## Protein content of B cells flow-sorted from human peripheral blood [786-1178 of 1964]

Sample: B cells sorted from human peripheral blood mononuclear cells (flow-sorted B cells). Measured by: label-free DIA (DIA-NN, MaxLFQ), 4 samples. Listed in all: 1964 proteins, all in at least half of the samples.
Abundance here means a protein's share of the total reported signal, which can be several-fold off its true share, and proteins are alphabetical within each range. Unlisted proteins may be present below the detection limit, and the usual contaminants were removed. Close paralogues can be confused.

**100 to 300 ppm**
A2ML1 (Alpha-2-macroglobulin-like protein 1) [A8K2U0]; ABCE1 (ATP-binding cassette sub-family E member 1) [P61221]; ACADVL (Very long-chain specific acyl-CoA dehydrogenase, mitochondrial) [P49748]; ACTR1A (Alpha-centractin) [P61163]; ADAR (Double-stranded RNA-specific adenosine deaminase) [P55265]; ADRM1 (Proteasomal ubiquitin receptor ADRM1) [Q16186]; AIP (AH receptor-interacting protein) [O00170]; AKR1A1 (Aldo-keto reductase family 1 member A1) [P14550].
ALDH16A1 (Aldehyde dehydrogenase family 16 member A1) [Q8IZ83]; ALOX5 (Polyunsaturated fatty acid 5-lipoxygenase) [P09917]; AP2B1 (AP-2 complex subunit beta) [P63010]; ARCN1 (Coatomer subunit delta) [P48444]; ARHGAP30 (Rho GTPase-activating protein 30) [Q7Z6I6]; ARHGAP4 (Rho GTPase-activating protein 4) [P98171]; ARHGAP45 (Rho GTPase-activating protein 45) [Q92619]; ARL8A (ADP-ribosylation factor-like protein 8A) [Q96BM9].
ATP5F1D (ATP synthase F(1) complex subunit delta, mitochondrial) [P30049]; ATP5MG (ATP synthase F(0) complex subunit g, mitochondrial) [O75964]; ATP5PD (ATP synthase peripheral stalk subunit d, mitochondrial) [O75947]; ATP6V1A (V-type proton ATPase catalytic subunit A) [P38606]; ATP6V1B2 (V-type proton ATPase subunit B, brain isoform) [P21281]; BCLAF1 (Bcl-2-associated transcription factor 1) [Q9NYF8]; BIN1 (Myc box-dependent-interacting protein 1) [O00499]; BLMH (Bleomycin hydrolase) [Q13867].
BOD1L1 (Biorientation of chromosomes in cell division protein 1-like 1) [Q8NFC6]; CD44 (CD44 antigen) [P16070]; CD53 (Leukocyte surface antigen CD53) [P19397]; COPS2 (COP9 signalosome complex subunit 2) [P61201]; COPS3 (COP9 signalosome complex subunit 3) [Q9UNS2]; CORO7 (Coronin-7) [P57737]; COX5B (Cytochrome c oxidase subunit 5B, mitochondrial) [P10606]; COX6C (Cytochrome c oxidase subunit 6C) [P09669].
CREB1 (Cyclic AMP-responsive element-binding protein 1) [P16220]; CTSZ (Cathepsin Z) [Q9UBR2]; DAD1 (Dolichyl-diphosphooligosaccharide--protein glycosyltransferase subunit DAD1) [P61803]; DENR (Density-regulated protein) [O43583]; DIAPH1 (Protein diaphanous homolog 1) [O60610]; DKC1 (H/ACA ribonucleoprotein complex subunit DKC1) [O60832]; DOCK8 (Dedicator of cytokinesis protein 8) [Q8NF50]; DPP7 (Dipeptidyl peptidase 2) [Q9UHL4].
DPYSL2 (Dihydropyrimidinase-related protein 2) [Q16555]; DVL2 (Segment polarity protein dishevelled homolog DVL-2) [O14641]; DYNC1H1 (Cytoplasmic dynein 1 heavy chain 1) [Q14204]; EFHD2 (EF-hand domain-containing protein D2) [Q96C19]; EIF3D (Eukaryotic translation initiation factor 3 subunit D) [O15371]; EIF3E (Eukaryotic translation initiation factor 3 subunit E) [P60228]; EIF3K (Eukaryotic translation initiation factor 3 subunit K) [Q9UBQ5]; EIF3L (Eukaryotic translation initiation factor 3 subunit L) [Q9Y262].
EIF4E (Eukaryotic translation initiation factor 4E) [P06730]; EPS15L1 (Epidermal growth factor receptor substrate 15-like 1) [Q9UBC2]; ESYT1 (Extended synaptotagmin-1) [Q9BSJ8]; EVL (Ena/VASP-like protein) [Q9UI08]; FARSB (Phenylalanine--tRNA ligase beta subunit) [Q9NSD9]; FDPS (Farnesyl pyrophosphate synthase) [P14324]; FKBP4 (Peptidyl-prolyl cis-trans isomerase FKBP4) [Q02790]; GARS1 (Glycine--tRNA ligase) [P41250].
GLO1 (Lactoylglutathione lyase) [Q04760]; GLYR1 (Cytokine-like nuclear factor N-PAC) [Q49A26]; GPX4 (Phospholipid hydroperoxide glutathione peroxidase GPX4) [P36969]; HAGH (Hydroxyacylglutathione hydrolase, mitochondrial) [Q16775]; HEBP2 (Heme-binding protein 2) [Q9Y5Z4]; HIBADH (3-hydroxyisobutyrate dehydrogenase, mitochondrial) [P31937]; HLA-DPA1 (HLA class II histocompatibility antigen, DP alpha 1 chain) [P20036]; HPRT1 (Hypoxanthine-guanine phosphoribosyltransferase) [P00492].
KDM4B (Lysine-specific demethylase 4B) [O94953]; LAMTOR1 (Ragulator complex protein LAMTOR1) [Q6IAA8]; LAP3 (Cytosol aminopeptidase) [P28838]; LARS1 (Leucine--tRNA ligase, cytoplasmic) [Q9P2J5]; LGALS1 (Galectin-1) [P09382]; LGALS9 (Galectin-9) [O00182]; LIMD2 (LIM domain-containing protein 2) [Q9BT23]; LMAN2 (Vesicular integral-membrane protein VIP36) [Q12907].
LRRC47 (Leucine-rich repeat-containing protein 47) [Q8N1G4]; LSM14A (Protein LSM14 homolog A) [Q8ND56]; M6PR (Cation-dependent mannose-6-phosphate receptor) [P20645]; MAP2K1 (Dual specificity mitogen-activated protein kinase kinase 1) [Q02750]; MTA2 (Metastasis-associated protein MTA2) [O94776]; MYH16 (Putative uncharacterized protein MYH16) [Q9H6N6]; MYH7 (Myosin-7) [P12883]; NAGK (N-acetyl-D-glucosamine kinase) [Q9UJ70].
NAP1L1 (Nucleosome assembly protein 1-like 1) [P55209]; NCCRP1 (F-box only protein 50) [Q6ZVX7]; NDUFA12 (NADH dehydrogenase [ubiquinone] 1 alpha subcomplex subunit 12) [Q9UI09]; NFKB1 (Nuclear factor NF-kappa-B p105 subunit) [P19838]; NT5C3A (Cytosolic 5'-nucleotidase 3A) [Q9H0P0]; NUP50 (Nuclear pore complex protein Nup50) [Q9UKX7]; OGFR (Opioid growth factor receptor) [Q9NZT2]; OPA1 (Dynamin-like GTPase OPA1, mitochondrial) [O60313].
OSGEP (tRNA N6-adenosine threonylcarbamoyltransferase) [Q9NPF4]; PAICS (Bifunctional phosphoribosylaminoimidazole carboxylase/phosphoribosylaminoimidazole succinocarboxamide synthetase) [P22234]; PCNA (Proliferating cell nuclear antigen) [P12004]; PDHA1 (Pyruvate dehydrogenase E1 component subunit alpha, somatic form, mitochondrial) [P08559]; PDLIM2 (PDZ and LIM domain protein 2) [Q96JY6]; PIK3AP1 (Phosphoinositide 3-kinase adapter protein 1) [Q6ZUJ8]; PLEKHA2 (Pleckstrin homology domain-containing family A member 2) [Q9HB19]; PLEKHF2 (Pleckstrin homology domain-containing family F member 2) [Q9H8W4].
PLIN3 (Perilipin-3) [O60664]; PML (Protein PML) [P29590]; POLR2B (DNA-directed RNA polymerase II subunit RPB2) [P30876]; PRKAR2A (cAMP-dependent protein kinase type II-alpha regulatory subunit) [P13861]; PRKCB (Protein kinase C beta type) [P05771]; PSMB6 (Proteasome subunit beta type-6) [P28072]; PSMB8 (Proteasome subunit beta type-8) [P28062]; PSMC1 (26S proteasome regulatory subunit 4) [P62191].
PSMC5 (26S proteasome regulatory subunit 8) [P62195]; PSMC6 (26S proteasome regulatory subunit 10B) [P62333]; PSMD11 (26S proteasome non-ATPase regulatory subunit 11) [O00231]; PSMD14 (26S proteasome non-ATPase regulatory subunit 14) [O00487]; PSPC1 (Paraspeckle component 1) [Q8WXF1]; PTER (N-acetyltaurine hydrolase) [Q96BW5]; PTPRCAP (Protein tyrosine phosphatase receptor type C-associated protein) [Q14761]; PYGL (Glycogen phosphorylase, liver form) [P06737].
RAB5A (Ras-related protein Rab-5A) [P20339]; RAD23A (UV excision repair protein RAD23 homolog A) [P54725]; RANBP2 (E3 SUMO-protein ligase RanBP2) [P49792]; RAP2B (Ras-related protein Rap-2b) [P61225]; RARS1 (Arginine--tRNA ligase, cytoplasmic) [P54136]; RASSF2 (Ras association domain-containing protein 2) [P50749]; RAVER1 (Ribonucleoprotein PTB-binding 1) [Q8IY67]; RBM39 (RNA-binding protein 39) [Q14498].
RCC1 (Regulator of chromosome condensation) [P18754]; RGS19 (Regulator of G-protein signaling 19) [P49795]; RNPS1 (RNA-binding protein with serine-rich domain 1) [Q15287]; RPIA (Ribose-5-phosphate isomerase) [P49247]; RPL21 (Large ribosomal subunit protein eL21) [P46778]; RPLP2 (Large ribosomal subunit protein P2) [P05387]; RTRAF (RNA transcription, translation and transport factor protein) [Q9Y224]; SAE1 (SUMO-activating enzyme subunit 1) [Q9UBE0].
SBF1 (Myotubularin-related protein 5) [O95248]; SCAMP3 (Secretory carrier-associated membrane protein 3) [O14828]; SEC24C (Protein transport protein Sec24C) [P53992]; SEC61A1 (Protein transport protein Sec61 subunit alpha isoform 1) [P61619]; SH3GLB1 (Endophilin-B1) [Q9Y371]; SMAP2 (Stromal membrane-associated protein 2) [Q8WU79]; SMARCC2 (SWI/SNF complex subunit SMARCC2) [Q8TAQ2]; SMC3 (Structural maintenance of chromosomes protein 3) [Q9UQE7].
SNAP23 (Synaptosomal-associated protein 23) [O00161]; SNX18 (Sorting nexin-18) [Q96RF0]; SORD (Sorbitol dehydrogenase) [Q00796]; STK10 (Serine/threonine-protein kinase 10) [O94804]; SUMO1 (Small ubiquitin-related modifier 1) [P63165]; TCOF1 (Treacle protein) [Q13428]; TMEM43 (Transmembrane protein 43) [Q9BTV4]; TMOD3 (Tropomodulin-3) [Q9NYL9].
TNPO1 (Transportin-1) [Q92973]; TRAF3IP3 (TRAF3-interacting JNK-activating modulator) [Q9Y228]; TWF2 (Twinfilin-2) [Q6IBS0]; TXNDC5 (Thioredoxin domain-containing protein 5) [Q8NBS9]; TYMP (Thymidine phosphorylase) [P19971]; UGGT1 (UDP-glucose:glycoprotein glucosyltransferase 1) [Q9NYU2]; VAMP8 (Vesicle-associated membrane protein 8) [Q9BV40]; VAPA (Vesicle-associated membrane protein-associated protein A) [Q9P0L0].
ZNF512 (Zinc finger protein 512) [Q96ME7].

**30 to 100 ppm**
ABCF1 (ATP-binding cassette sub-family F member 1) [Q8NE71]; ABHD10 (Palmitoyl-protein thioesterase ABHD10, mitochondrial) [Q9NUJ1]; ABI3 (ABI gene family member 3) [Q9P2A4]; ACAP2 (Arf-GAP with coiled-coil, ANK repeat and PH domain-containing protein 2) [Q15057]; ACIN1 (Apoptotic chromatin condensation inducer in the nucleus) [Q9UKV3]; ACSS1 (Acetyl-coenzyme A synthetase 2-like, mitochondrial) [Q9NUB1]; ACTG2 (Actin, gamma-enteric smooth muscle) [P63267]; ADPRS (ADP-ribosylhydrolase ARH3) [Q9NX46]; AFG3L2 (Mitochondrial inner membrane m-AAA protease component AFG3L2) [Q9Y4W6]; AIMP1 (Aminoacyl tRNA synthase complex-interacting multifunctional protein 1) [Q12904]; AKAP8 (A-kinase anchor protein 8) [O43823]; AKR7A2 (Aflatoxin B1 aldehyde reductase member 2) [O43488]; ALDOC (Fructose-bisphosphate aldolase C) [P09972]; ALYREF (THO complex subunit 4) [Q86V81].
ANKRD44 (Serine/threonine-protein phosphatase 6 regulatory ankyrin repeat subunit B) [Q8N8A2]; AP1M1 (AP-1 complex subunit mu-1) [Q9BXS5]; APMAP (Adipocyte plasma membrane-associated protein) [Q9HDC9]; ARF4 (ADP-ribosylation factor 4) [P18085]; ARF6 (ADP-ribosylation factor 6) [P62330]; ARHGAP1 (Rho GTPase-activating protein 1) [Q07960]; ARHGEF18 (Rho guanine nucleotide exchange factor 18) [Q6ZSZ5]; ARHGEF6 (Rho guanine nucleotide exchange factor 6) [Q15052]; ATXN2L (Ataxin-2-like protein) [Q8WWM7]; BCAT2 (Branched-chain-amino-acid aminotransferase, mitochondrial) [O15382]; BIN2 (Bridging integrator 2) [Q9UBW5]; BLVRB (Flavin reductase (NADPH)) [P30043]; BPNT1 (3'(2'),5'-bisphosphate nucleotidase 1) [O95861]; C11orf54 (Ester hydrolase C11orf54) [Q9H0W9].
C19orf53 (Leydig cell tumor 10 kDa protein homolog) [Q9UNZ5]; CAB39 (Calcium-binding protein 39) [Q9Y376]; CARS1 (Cysteine--tRNA ligase, cytoplasmic) [P49589]; CCAR1 (Cell division cycle and apoptosis regulator protein 1) [Q8IX12]; CD48 (CD48 antigen) [P09326]; CD79B (B-cell antigen receptor complex-associated protein beta chain) [P40259]; CDC5L (Cell division cycle 5-like protein) [Q99459]; CDK6 (Cyclin-dependent kinase 6) [Q00534]; CDKN2AIP (CDKN2A-interacting protein) [Q9NXV6]; CHMP4A (Charged multivesicular body protein 4a) [Q9BY43]; CIAPIN1 (Anamorsin) [Q6FI81]; CMAS (N-acylneuraminate cytidylyltransferase) [Q8NFW8]; CNP (2',3'-cyclic-nucleotide 3'-phosphodiesterase) [P09543]; CNPY2 (Protein canopy homolog 2) [Q9Y2B0].
CNPY3 (Protein canopy homolog 3) [Q9BT09]; COPG1 (Coatomer subunit gamma-1) [Q9Y678]; COPS4 (COP9 signalosome complex subunit 4) [Q9BT78]; COPS5 (COP9 signalosome complex subunit 5) [Q92905]; COPZ1 (Coatomer subunit zeta-1) [P61923]; CPA4 (Carboxypeptidase A4) [Q9UI42]; CPNE3 (Copine-3) [O75131]; CPSF7 (Cleavage and polyadenylation specificity factor subunit 7) [Q8N684]; CPT1A (Carnitine O-palmitoyltransferase 1, liver isoform) [P50416]; CRLF3 (Cytokine receptor-like factor 3) [Q8IUI8]; CST6 (Cystatin-M) [Q15828]; CTSS (Cathepsin S) [P25774]; CWC15 (Spliceosome-associated protein CWC15 homolog) [Q9P013]; DCTN2 (Dynactin subunit 2) [Q13561].
DCXR (L-xylulose reductase) [Q7Z4W1]; DDX5 (Probable ATP-dependent RNA helicase DDX5) [P17844]; DHRS7 (Dehydrogenase/reductase SDR family member 7) [Q9Y394]; DHX15 (ATP-dependent RNA helicase DHX15) [O43143]; DNAJA1 (DnaJ homolog subfamily A member 1) [P31689]; DNAJA2 (DnaJ homolog subfamily A member 2) [O60884]; DNAJB1 (DnaJ homolog subfamily B member 1) [P25685]; DNAJC9 (DnaJ homolog subfamily C member 9) [Q8WXX5]; DTD1 (D-aminoacyl-tRNA deacylase 1) [Q8TEA8]; DTYMK (Thymidylate kinase) [P23919]; DYNC1I2 (Cytoplasmic dynein 1 intermediate chain 2) [Q13409]; EIF2A (Eukaryotic translation initiation factor 2A) [Q9BY44]; EIF3A (Eukaryotic translation initiation factor 3 subunit A) [Q14152]; EIF3F (Eukaryotic translation initiation factor 3 subunit F) [O00303].
EIF5 (Eukaryotic translation initiation factor 5) [P55010]; ELP5 (Elongator complex protein 5) [Q8TE02]; EML2 (Echinoderm microtubule-associated protein-like 2) [O95834]; EPB41 (Protein 4.1) [P11171]; ERGIC1 (Endoplasmic reticulum-Golgi intermediate compartment protein 1) [Q969X5]; ERO1A (ERO1-like protein alpha) [Q96HE7]; FCGR2B (Low affinity immunoglobulin gamma Fc region receptor II-b) [P31994]; FCRLA (Fc receptor-like A) [Q7L513]; FGD2 (FYVE, RhoGEF and PH domain-containing protein 2) [Q7Z6J4]; FLNB (Filamin-B) [O75369]; FLOT1 (Flotillin-1) [O75955]; FLOT2 (Flotillin-2) [Q14254]; FN3KRP (Ketosamine-3-kinase) [Q9HA64]; FTH1 (Ferritin heavy chain) [P02794].
FUBP3 (Far upstream element-binding protein 3) [Q96I24]; G3BP1 (Ras GTPase-activating protein-binding protein 1) [Q13283]; GBA1 (Lysosomal acid glucosylceramidase) [P04062]; GCA (Grancalcin) [P28676]; GGH (Gamma-glutamyl hydrolase) [Q92820]; GIT2 (ARF GTPase-activating protein GIT2) [Q14161]; GLIPR2 (Golgi-associated plant pathogenesis-related protein 1) [Q9H4G4]; GLRX3 (Glutaredoxin-3) [O76003]; GOT1 (Aspartate aminotransferase, cytoplasmic) [P17174]; GRK2 (Beta-adrenergic receptor kinase 1) [P25098]; GSDMD (Gasdermin-D) [P57764]; GSN (Gelsolin) [P06396]; HLA-DPB1 (HLA class II histocompatibility antigen, DP beta 1 chain) [P04440]; HSD17B4 (Peroxisomal multifunctional enzyme type 2) [P51659].
HYOU1 (Hypoxia up-regulated protein 1) [Q9Y4L1]; IARS2 (Isoleucine--tRNA ligase, mitochondrial) [Q9NSE4]; ISG20 (Interferon-stimulated gene 20 kDa protein) [Q96AZ6]; ITGB2 (Integrin beta-2) [P05107]; ITPA (Inosine triphosphate pyrophosphatase) [Q9BY32]; KARS1 (Lysine--tRNA ligase) [Q15046]; LCP2 (Lymphocyte cytosolic protein 2) [Q13094]; LETM1 (Mitochondrial proton/calcium exchanger protein) [O95202]; LHPP (Phospholysine phosphohistidine inorganic pyrophosphate phosphatase) [Q9H008]; LMNA (Prelamin-A/C) [P02545]; LNPEP (Leucyl-cystinyl aminopeptidase) [Q9UIQ6]; LPXN (Leupaxin) [O60711]; LSM6 (U6 snRNA-associated Sm-like protein LSm6) [P62312]; METAP2 (Methionine aminopeptidase 2) [P50579].
MLEC (Malectin) [Q14165]; MNDA (Myeloid cell nuclear differentiation antigen) [P41218]; MPI (Mannose-6-phosphate isomerase) [P34949]; MTAP (S-methyl-5'-thioadenosine phosphorylase) [Q13126]; MYH13 (Myosin-13) [Q9UKX3]; MYH6 (Myosin-6) [P13533]; MYO18A (Unconventional myosin-XVIIIa) [Q92614]; MYOF (Myoferlin) [Q9NZM1]; NAE1 (NEDD8-activating enzyme E1 regulatory subunit) [Q13564]; NAP1L4 (Nucleosome assembly protein 1-like 4) [Q99733]; NAPRT (Nicotinate phosphoribosyltransferase) [Q6XQN6]; NARS1 (Asparagine--tRNA ligase, cytoplasmic) [O43776]; NDUFB11 (NADH dehydrogenase [ubiquinone] 1 beta subcomplex subunit 11, mitochondrial) [Q9NX14]; NDUFS3 (NADH dehydrogenase [ubiquinone] iron-sulfur protein 3, mitochondrial) [O75489].
NELFB (Negative elongation factor B) [Q8WX92]; NIBAN3 (Protein Niban 3) [Q86XR2]; NME2 (Nucleoside diphosphate kinase B) [P22392]; NOLC1 (Nucleolar and coiled-body phosphoprotein 1) [Q14978]; NSUN2 (RNA cytosine C(5)-methyltransferase NSUN2) [Q08J23]; NUDT21 (Cleavage and polyadenylation specificity factor subunit 5) [O43809]; NUDT5 (ADP-sugar pyrophosphatase) [Q9UKK9]; NUP93 (Nuclear pore complex protein Nup93) [Q8N1F7]; NUTF2 (Nuclear transport factor 2) [P61970]; OAS2 (2'-5'-oligoadenylate synthase 2) [P29728]; OLA1 (Obg-like ATPase 1) [Q9NTK5]; OSBP (Oxysterol-binding protein 1) [P22059]; PABPC1 (Polyadenylate-binding protein 1) [P11940]; PACSIN2 (Protein kinase C and casein kinase substrate in neurons protein 2) [Q9UNF0].
PALM2AKAP2 (PALM2-AKAP2 fusion protein) [Q9Y2D5]; PARVG (Gamma-parvin) [Q9HBI0]; PAX5 (Paired box protein Pax-5) [Q02548]; PBDC1 (Protein PBDC1) [Q9BVG4]; PDS5B (Sister chromatid cohesion protein PDS5 homolog B) [Q9NTI5]; PFKP (ATP-dependent 6-phosphofructokinase, platelet type) [Q01813]; PITHD1 (PITH domain-containing protein 1) [Q9GZP4]; PLPBP (Pyridoxal phosphate homeostasis protein) [O94903]; PMM2 (Phosphomannomutase 2) [O15305]; PPA1 (Inorganic pyrophosphatase) [Q15181]; PPCS (Phosphopantothenate--cysteine ligase) [Q9HAB8]; PPP1CB (Serine/threonine-protein phosphatase PP1-beta catalytic subunit) [P62140]; PPP1CC (Serine/threonine-protein phosphatase PP1-gamma catalytic subunit) [P36873]; PPP1R9B (Neurabin-2) [Q96SB3].
PPP2R2A (Serine/threonine-protein phosphatase 2A 55 kDa regulatory subunit B alpha isoform) [P63151]; PREP (Prolyl endopeptidase) [P48147]; PRMT1 (Protein arginine N-methyltransferase 1) [Q99873]; PRPF6 (Pre-mRNA-processing factor 6) [O94906]; PRPS1 (Ribose-phosphate pyrophosphokinase 1) [P60891]; PSMB3 (Proteasome subunit beta type-3) [P49720]; PSMC3 (26S proteasome regulatory subunit 6A) [P17980]; PSMC4 (26S proteasome regulatory subunit 6B) [P43686]; PSMD3 (26S proteasome non-ATPase regulatory subunit 3) [O43242]; PSMD7 (26S proteasome non-ATPase regulatory subunit 7) [P51665]; PUF60 (Poly(U)-binding-splicing factor PUF60) [Q9UHX1]; PYGB (Glycogen phosphorylase, brain form) [P11216]; RAB10 (Ras-related protein Rab-10) [P61026]; RAB2A (Ras-related protein Rab-2A) [P61019].
RAB4B (Ras-related protein Rab-4B) [P61018]; RAB6A (Ras-related protein Rab-6A) [P20340]; RALGPS2 (Ras-specific guanine nucleotide-releasing factor RalGPS2) [Q86X27]; RANGAP1 (Ran GTPase-activating protein 1) [P46060]; RBM17 (Splicing factor 45) [Q96I25]; REEP5 (Receptor expression-enhancing protein 5) [Q00765]; RELA (Transcription factor p65) [Q04206]; RIPOR2 (Rho family-interacting cell polarization regulator 2) [Q9Y4F9]; RPRD1B (Regulation of nuclear pre-mRNA domain-containing protein 1B) [Q9NQG5]; RPS17 (Small ribosomal subunit protein eS17) [P08708]; RPS6KA3 (Ribosomal protein S6 kinase alpha-3) [P51812]; RRAS2 (Ras-related protein R-Ras2) [P62070]; RUFY1 (RUN and FYVE domain-containing protein 1) [Q96T51]; S100A4 (Protein S100-A4) [P26447].
SAFB (Scaffold attachment factor B1) [Q15424]; SAR1A (Small COPII coat GTPase SAR1A) [Q9NR31]; SARS1 (Serine--tRNA ligase, cytoplasmic) [P49591]; SERPINA12 (Serpin A12) [Q8IW75]; SH3GLB2 (Endophilin-B2) [Q9NR46]; SIT1 (Signaling threshold-regulating transmembrane adapter 1) [Q9Y3P8]; SKP1 (S-phase kinase-associated protein 1) [P63208]; SLC25A11 (Mitochondrial 2-oxoglutarate/malate carrier protein) [Q02978]; SLC25A12 (Electrogenic aspartate/glutamate antiporter SLC25A12, mitochondrial) [O75746]; SMARCB1 (SWI/SNF-related matrix-associated actin-dependent regulator of chromatin subfamily B member 1) [Q12824]; SMARCD2 (SWI/SNF-related matrix-associated actin-dependent regulator of chromatin subfamily D member 2) [Q92925]; SMARCE1 (SWI/SNF-related matrix-associated actin-dependent regulator of chromatin subfamily E member 1) [Q969G3]; SMCHD1 (Structural maintenance of chromosomes flexible hinge domain-containing protein 1) [A6NHR9]; SMU1 (WD40 repeat-containing protein SMU1) [Q2TAY7].
SNRNP40 (U5 small nuclear ribonucleoprotein 40 kDa protein) [Q96DI7]; SNRPD2 (Small nuclear ribonucleoprotein Sm D2) [P62316]; SNX3 (Sorting nexin-3) [O60493]; SP100 (Nuclear autoantigen Sp-100) [P23497]; SPCS2 (Signal peptidase complex subunit 2) [Q15005]; SRRM2 (Serine/arginine repetitive matrix protein 2) [Q9UQ35]; SRSF9 (Serine/arginine-rich splicing factor 9) [Q13242]; STAT1 (Signal transducer and activator of transcription 1-alpha/beta) [P42224]; STK24 (Serine/threonine-protein kinase 24) [Q9Y6E0]; STRAP (Serine-threonine kinase receptor-associated protein) [Q9Y3F4]; SUCLG1 (Succinate--CoA ligase [ADP/GDP-forming] subunit alpha, mitochondrial) [P53597]; SUGT1 (Protein SGT1 homolog) [Q9Y2Z0]; SUN2 (SUN domain-containing protein 2) [Q9UH99]; SUPT16H (FACT complex subunit SPT16) [Q9Y5B9].
TAP1 (Antigen peptide transporter 1) [Q03518]; TARS1 (Threonine--tRNA ligase 1, cytoplasmic) [P26639]; TCERG1 (Transcription elongation regulator 1) [O14776]; TMED10 (Transmembrane emp24 domain-containing protein 10) [P49755]; TMT1A (Thiol S-methyltransferase TMT1A) [Q9H8H3]; TMX3 (Protein disulfide-isomerase TMX3) [Q96JJ7]; TMX4 (Thioredoxin-related transmembrane protein 4) [Q9H1E5]; TNFAIP8 (Tumor necrosis factor alpha-induced protein 8) [O95379]; TOMM70 (Mitochondrial import receptor subunit TOM70) [O94826]; TOP1 (DNA topoisomerase 1) [P11387]; TOP2B (DNA topoisomerase 2-beta) [Q02880]; TPR (Nucleoprotein TPR) [P12270]; TSPO (Translocator protein) [P30536]; TXNL1 (Thioredoxin-like protein 1) [O43396].
TXNRD1 (Thioredoxin reductase 1, cytoplasmic) [Q16881]; UBA3 (NEDD8-activating enzyme E1 catalytic subunit) [Q8TBC4]; UBE2D3 (Ubiquitin-conjugating enzyme E2 D3) [P61077]; UCHL5 (Ubiquitin carboxyl-terminal hydrolase isozyme L5) [Q9Y5K5]; UFL1 (E3 UFM1-protein ligase 1) [O94874]; UPF1 (Regulator of nonsense transcripts 1) [Q92900]; UQCRB (Cytochrome b-c1 complex subunit 7) [P14927]; VAMP3 (Vesicle-associated membrane protein 3) [Q15836]; VPS13C (Intermembrane lipid transfer protein VPS13C) [Q709C8]; VPS25 (Vacuolar protein-sorting-associated protein 25) [Q9BRG1]; VRK1 (Serine/threonine-protein kinase VRK1) [Q99986]; VTA1 (Vacuolar protein sorting-associated protein VTA1 homolog) [Q9NP79]; WDR43 (WD repeat-containing protein 43) [Q15061]; WDR82 (WD repeat-containing protein 82) [Q6UXN9].
YBX3 (Y-box-binding protein 3) [P16989]; YY1 (Transcriptional repressor protein YY1) [P25490].